## Glycerophosphoserine

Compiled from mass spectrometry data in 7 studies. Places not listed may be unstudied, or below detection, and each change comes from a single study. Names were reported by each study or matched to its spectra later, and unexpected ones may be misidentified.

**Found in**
- blood serum (Homo sapiens)	1 study
- blood serum (Homo sapiens with Plasmodium falciparum)	1 study
- lymphoblastoid cells (Homo sapiens)	1 study
- feces (Mus musculus)	1 study
- blood plasma (Mus musculus)	1 study
- liver (Mus musculus)	1 study
- hippocampus (Rattus norvegicus)	1 study
- cultured cells (Trypanosoma brucei brucei)	1 study